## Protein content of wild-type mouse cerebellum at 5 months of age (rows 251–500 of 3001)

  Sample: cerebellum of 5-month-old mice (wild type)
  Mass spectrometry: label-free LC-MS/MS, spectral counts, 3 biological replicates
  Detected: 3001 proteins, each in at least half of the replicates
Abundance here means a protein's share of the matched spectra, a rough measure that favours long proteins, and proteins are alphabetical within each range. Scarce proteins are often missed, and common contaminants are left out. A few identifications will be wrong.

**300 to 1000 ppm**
gene	protein
Aak1	AP2-associated protein kinase 1
Ablim1	Actin-binding LIM protein 1
Acadl	Long-chain specific acyl-CoA dehydrogenase, mitochondrial
Aco1	Cytoplasmic aconitate hydratase
Acot7	Cytosolic acyl coenzyme A thioester hydrolase
Acsbg1	Long-chain-fatty-acid--CoA ligase ACSBG1
Adam22	Disintegrin and metalloproteinase domain-containing protein 22
Add2	Beta-adducin
Add3	Gamma-adducin
Agl	Glycogen debranching enzyme
Ahcy	Adenosylhomocysteinase
Ak1	Adenylate kinase isoenzyme 1
Akap12	A-kinase anchor protein 12
Akr1b1	Aldo-keto reductase family 1 member B1
Aldh2	Aldehyde dehydrogenase, mitochondrial
Aldh5a1	Succinate-semialdehyde dehydrogenase, mitochondrial
Aldh6a1	Methylmalonate-semialdehyde/malonate-semialdehyde dehydrogenase [acylating], mitochondrial
Aldh9a1	4-trimethylaminobutyraldehyde dehydrogenase
Amph	Amphiphysin
Anxa5	Annexin A5
Ap3b2	AP-3 complex subunit beta-2
Ap3d1	AP-3 complex subunit delta-1
Apoa1	Apolipoprotein A-I
Appl1	DCC-interacting protein 13-alpha
Arhgdia	Rho GDP-dissociation inhibitor 1
Arpc1a	Actin-related protein 2/3 complex subunit 1A
Asrgl1	Isoaspartyl peptidase/L-asparaginase
Atic	Bifunctional purine biosynthesis protein ATIC
Atp1b3	Sodium/potassium-transporting ATPase subunit beta-3
Atp2b1	Plasma membrane calcium-transporting ATPase 1
Atp5me	ATP synthase F(0) complex subunit e, mitochondrial
Atp5pd	ATP synthase peripheral stalk subunit d, mitochondrial
Atp6v0d1	V-type proton ATPase subunit d 1
Atp6v1d	V-type proton ATPase subunit D
Atp8a1	Phospholipid-transporting ATPase IA
Auh	Methylglutaconyl-CoA hydratase, mitochondrial
Baiap2	BAR/IMD domain-containing adapter protein 2
Bcan	Brevican core protein
Bdh1	D-beta-hydroxybutyrate dehydrogenase, mitochondrial
Bpnt1	3'(2'),5'-bisphosphate nucleotidase 1
Btbd17	BTB/POZ domain-containing protein 17
Ca2	Carbonic anhydrase 2
Ca8	Carbonic anhydrase-related protein
Cacna2d2	Voltage-dependent calcium channel subunit alpha-2/delta-2
Cadps2	Calcium-dependent secretion activator 2
Camk4	Calcium/calmodulin-dependent protein kinase type IV
Canx	Calnexin
Cap2	Adenylyl cyclase-associated protein 2
Capza2	F-actin-capping protein subunit alpha-2
Cask	Peripheral plasma membrane protein CASK
Cbr1	Carbonyl reductase [NADPH] 1
Cct2	T-complex protein 1 subunit beta
Cend1	Cell cycle exit and neuronal differentiation protein 1
Cfl1	Cofilin-1
Clasp2	CLIP-associating protein 2
Cmpk1	UMP-CMP kinase
Cndp2	Cytosolic non-specific dipeptidase
Cntn2	Contactin-2
Cntnap1	Contactin-associated protein 1
Cops4	COP9 signalosome complex subunit 4
Coro1c	Coronin-1C
Coro2b	Coronin-2B
Cox6a1	Cytochrome c oxidase subunit 6A1, mitochondrial
Cplx1	Complexin-1
Csde1	Cold shock domain-containing protein E1
Ctbp1	C-terminal-binding protein 1
Cttn	Src substrate cortactin
Cul5	Cullin-5
Cycs	Cytochrome c, somatic
Cyfip1	Cytoplasmic FMR1-interacting protein 1
Dars1	Aspartate--tRNA ligase, cytoplasmic
Dctn2	Dynactin subunit 2
Ddah1	N(G),N(G)-dimethylarginine dimethylaminohydrolase 1
Ddx1	ATP-dependent RNA helicase DDX1
Ddx3x	ATP-dependent RNA helicase DDX3X
Decr1	2,4-dienoyl-CoA reductase [(3E)-enoyl-CoA-producing], mitochondrial
Dhx9	ATP-dependent RNA helicase A
Dip2b	Disco-interacting protein 2 homolog B
Dlg2	Disks large homolog 2
Dock9	Dedicator of cytokinesis protein 9
Dst	Dystonin
Dstn	Destrin
Dync1li1	Cytoplasmic dynein 1 light intermediate chain 1
Eea1	Early endosome antigen 1
Eef1g	Elongation factor 1-gamma
Eif3a	Eukaryotic translation initiation factor 3 subunit A
Elavl1	ELAV-like protein 1
Epb41l2	Band 4.1-like protein 2
Eprs1	Bifunctional glutamate/proline--tRNA ligase
Eps15l1	Epidermal growth factor receptor substrate 15-like 1
Etfb	Electron transfer flavoprotein subunit beta
Farsb	Phenylalanine--tRNA ligase beta subunit
Fat2	Protocadherin Fat 2
Fkbp4	Peptidyl-prolyl cis-trans isomerase FKBP4
Flna	Filamin-A
G6pdx	Glucose-6-phosphate 1-dehydrogenase X
Gad1	Glutamate decarboxylase 1
Ganab	Neutral alpha-glucosidase AB
Gap43	Neuromodulin
Gdap1l1	Ganglioside-induced differentiation-associated protein 1-like 1
Gja1	Gap junction alpha-1 protein
Glo1	Lactoylglutathione lyase
Gmps	GMP synthase [glutamine-hydrolyzing]
Gnaq	Guanine nucleotide-binding protein G(q) subunit alpha
Gnas	Guanine nucleotide-binding protein G(s) subunit alpha isoforms XLas
Gria2	Glutamate receptor 2
Grm1	Metabotropic glutamate receptor 1
Gsta4	Glutathione S-transferase A4
Gstp1	Glutathione S-transferase P 1
Hadhb	Trifunctional enzyme subunit beta, mitochondrial
Hapln1	Hyaluronan and proteoglycan link protein 1
Hepacam	Hepatic and glial cell adhesion molecule
Hibch	3-hydroxyisobutyryl-CoA hydrolase, mitochondrial
Hint1	Adenosine 5'-monophosphoramidase HINT1
Hnrnpa0	Heterogeneous nuclear ribonucleoprotein A0
Hnrnpc	Heterogeneous nuclear ribonucleoproteins C1/C2
Hnrnpl	Heterogeneous nuclear ribonucleoprotein L
Hspe1	10 kDa heat shock protein, mitochondrial
Hyou1	Hypoxia up-regulated protein 1
Idh2	Isocitrate dehydrogenase [NADP], mitochondrial
Igsf8	Immunoglobulin superfamily member 8
Impa1	Inositol monophosphatase 1
Inpp5a	Inositol polyphosphate-5-phosphatase A
Itsn1	Intersectin-1
Kctd12	BTB/POZ domain-containing protein KCTD12
Kif21a	Kinesin-like protein KIF21A
Kif5b	Kinesin-1 heavy chain
Klc2	Kinesin light chain 2
L1cam	Neural cell adhesion molecule L1
Lasp1	LIM and SH3 domain protein 1
Letm1	Mitochondrial proton/calcium exchanger protein
Lonp1	Lon protease homolog, mitochondrial
Lrp1	Prolow-density lipoprotein receptor-related protein 1
Lrpprc	Leucine-rich PPR motif-containing protein, mitochondrial
Lyn	Tyrosine-protein kinase Lyn
Macroh2a1	Core histone macro-H2A.1
Maoa	Amine oxidase [flavin-containing] A
Mapre3	Microtubule-associated protein RP/EB family member 3
Marcks	Myristoylated alanine-rich C-kinase substrate
Mink1	Misshapen-like kinase 1
Mog	Myelin-oligodendrocyte glycoprotein
Mpp2	MAGUK p55 subfamily member 2
Mprip	Myosin phosphatase Rho-interacting protein
Mtco2	Cytochrome c oxidase subunit 2
Myo6	Unconventional myosin-VI
Napa	Alpha-soluble NSF attachment protein
Nckap1	Nck-associated protein 1
Ncl	Nucleolin
Ndufa6	NADH dehydrogenase [ubiquinone] 1 alpha subcomplex subunit 6
Ndufa8	NADH dehydrogenase [ubiquinone] 1 alpha subcomplex subunit 8
Ndufa9	NADH dehydrogenase [ubiquinone] 1 alpha subcomplex subunit 9, mitochondrial
Ndufs3	NADH dehydrogenase [ubiquinone] iron-sulfur protein 3, mitochondrial
Ndufv2	NADH dehydrogenase [ubiquinone] flavoprotein 2, mitochondrial
Nherf1	Na(+)/H(+) exchange regulatory cofactor NHE-RF1
Nme2	Nucleoside diphosphate kinase B
Nrcam	Neuronal cell adhesion molecule
Nrxn1	Neurexin-1
Nsfl1c	NSFL1 cofactor p47
Oat	Ornithine aminotransferase, mitochondrial
Ogt	UDP-N-acetylglucosamine--peptide N-acetylglucosaminyltransferase 110 kDa subunit
Ola1	Obg-like ATPase 1
Oxr1	Oxidation resistance protein 1
P4hb	Protein disulfide-isomerase
Pacs1	Phosphofurin acidic cluster sorting protein 1
Palm	Paralemmin-1
Pals2	Protein PALS2
Pdcd6ip	Programmed cell death 6-interacting protein
Pfas	Phosphoribosylformylglycinamidine synthase
Pfkl	ATP-dependent 6-phosphofructokinase, liver type
Phb1	Prohibitin 1
Phgdh	D-3-phosphoglycerate dehydrogenase
Phyhip	Phytanoyl-CoA hydroxylase-interacting protein
Phyhipl	Phytanoyl-CoA hydroxylase-interacting protein-like
Pi4ka	Phosphatidylinositol 4-kinase alpha
Pitpna	Phosphatidylinositol transfer protein alpha isoform
Pitpnm1	Membrane-associated phosphatidylinositol transfer protein 1
Pkp4	Plakophilin-4
Plcb1	1-phosphatidylinositol 4,5-bisphosphate phosphodiesterase beta-1
Plcb3	1-phosphatidylinositol 4,5-bisphosphate phosphodiesterase beta-3
Ppa1	Inorganic pyrophosphatase
Ppfia3	Liprin-alpha-3
Ppid	Peptidyl-prolyl cis-trans isomerase D
Ppp1r7	Protein phosphatase 1 regulatory subunit 7
Prpf8	Pre-mRNA-processing-splicing factor 8
Prxl2a	Peroxiredoxin-like 2A
Psat1	Phosphoserine aminotransferase
Psd3	PH and SEC7 domain-containing protein 3
Psmd11	26S proteasome non-ATPase regulatory subunit 11
Ptpa	Serine/threonine-protein phosphatase 2A activator
Pvalb	Parvalbumin alpha
Pzp	Pregnancy zone protein
Qdpr	Dihydropteridine reductase
Rap1gds1	Rap1 GTPase-GDP dissociation stimulator 1
Rock2	Rho-associated protein kinase 2
Rpn1	Dolichyl-diphosphooligosaccharide--protein glycosyltransferase subunit 1
Rps3a	Small ribosomal subunit protein eS1
Rps6ka1	Ribosomal protein S6 kinase alpha-1
Rtcb	RNA-splicing ligase RtcB homolog
Rtn1	Reticulon-1
Rtn3	Reticulon-3
Rufy3	Protein RUFY3
Sacm1l	Phosphatidylinositol-3-phosphatase SAC1
Samm50	Sorting and assembly machinery component 50 homolog
Sars1	Serine--tRNA ligase, cytoplasmic
Scn2a	Sodium channel protein type 2 subunit alpha
Scrn1	Secernin-1
Sec31a	Protein transport protein Sec31A
Septin3	Neuronal-specific septin-3
Septin8	Septin-8
Serpina1d	Alpha-1-antitrypsin 1-4
Sh3glb2	Endophilin-B2
Shank2	SH3 and multiple ankyrin repeat domains protein 2
Slc1a2	Excitatory amino acid transporter 2
Slc25a11	Mitochondrial 2-oxoglutarate/malate carrier protein
Slc3a2	Amino acid transporter heavy chain SLC3A2
Sncb	Beta-synuclein
Snd1	Staphylococcal nuclease domain-containing protein 1
Snrnp200	U5 small nuclear ribonucleoprotein 200 kDa helicase
St13	Hsc70-interacting protein
Suclg1	Succinate--CoA ligase [ADP/GDP-forming] subunit alpha, mitochondrial
Thop1	Thimet oligopeptidase
Tln2	Talin-2
Tmpo	Lamina-associated polypeptide 2, isoforms beta/delta/epsilon/gamma
Tomm70	Mitochondrial import receptor subunit TOM70
Top2b	DNA topoisomerase 2-beta
Tpm3-rs7	Tropomyosin 3, related sequence 7
Tpp2	Tripeptidyl-peptidase 2
Tpr	Nucleoprotein TPR
Tpt1	Translationally-controlled tumor protein
Trim2	Tripartite motif-containing protein 2
Trim28	Transcription intermediary factor 1-beta
Tst	Thiosulfate sulfurtransferase
Uggt1	UDP-glucose:glycoprotein glucosyltransferase 1
Upf1	Regulator of nonsense transcripts 1
Uqcrb	Cytochrome b-c1 complex subunit 7
Uqcrfs1	Cytochrome b-c1 complex subunit Rieske, mitochondrial
Usp5	Ubiquitin carboxyl-terminal hydrolase 5
Usp9x	Ubiquitin carboxyl-terminal hydrolase 9X
Vapa	Vesicle-associated membrane protein-associated protein A
Vat1	Synaptic vesicle membrane protein VAT-1 homolog
Vat1l	Synaptic vesicle membrane protein VAT-1 homolog-like
Vcan	Versican core protein
Vcl	Vinculin
Vdac2	Non-selective voltage-gated ion channel VDAC2
Vps35	Vacuolar protein sorting-associated protein 35
Wdr7	WD repeat-containing protein 7
Yars1	Tyrosine--tRNA ligase, cytoplasmic
Ywhab	14-3-3 protein beta/alpha
Ywhah	14-3-3 protein eta
Ywhaq	14-3-3 protein theta